VIT_18s0001g01130 (Expansin), Vitis vinifera

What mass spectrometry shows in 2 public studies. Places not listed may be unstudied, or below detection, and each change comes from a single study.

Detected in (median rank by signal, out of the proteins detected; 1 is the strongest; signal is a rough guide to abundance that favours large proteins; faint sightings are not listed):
berry skin; no. 30 of 1000 (1 study)
berry skin (Vitis vinifera with Vitis berlandieri with Vitis riparia); no. 37 of 1000 (1 study)
berry skin (Vitis vinifera with Vitis labrusca); no. 39 of 820 (1 study)
berry mesocarp; no. 210 of 1400 (1 study)

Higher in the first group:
veraison vs pre-veraison [berry mesocarp of Niagara Rosada grapevine]: 7.1× (n=3)
post-veraison vs pre-veraison [berry mesocarp of Niagara Rosada grapevine]: 8.4× (n=3)